T12C14_60, Carbohydrate-binding-like fold in Arabidopsis thaliana

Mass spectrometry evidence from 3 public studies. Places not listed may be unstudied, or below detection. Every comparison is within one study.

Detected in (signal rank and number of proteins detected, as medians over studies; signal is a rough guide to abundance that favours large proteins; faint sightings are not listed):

- mature pollen [#740 of 3700 (1 study)]

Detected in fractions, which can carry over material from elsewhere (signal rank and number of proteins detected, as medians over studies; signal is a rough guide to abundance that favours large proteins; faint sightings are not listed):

- inflorescence, nuclei-enriched extract [#240 of 3200 (1 study)]
- seed, polysomes [#820 of 5300 (1 study)]
- seed, monosomes [#1800 of 6300 (1 study)]